**Pseudomonas putida gcvT-I aminomethyltransferase [Q88P67]**

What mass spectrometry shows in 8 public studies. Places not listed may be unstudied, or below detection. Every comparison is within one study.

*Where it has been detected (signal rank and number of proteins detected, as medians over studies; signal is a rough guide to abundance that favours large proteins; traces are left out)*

cultured cells: #380 of 2100 (8 studies, middle half 350 to 480)

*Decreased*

isoprenol vs no isoprenol — Pseudomonas putida KT2440 strain HGL0496 cultured in M9 glucose medium — 2.9x (n=3)
isoprenol vs no isoprenol — Pseudomonas putida KT2440 strain HGL0500 cultured in M9 glucose medium — 2.3x (n=3)
CRISPRi PP_0813+PP_0814+PP_0815 vs control strain — Pseudomonas putida KT2440 CRISPRi strains engineered for isoprenol production — 1.6x (n=3)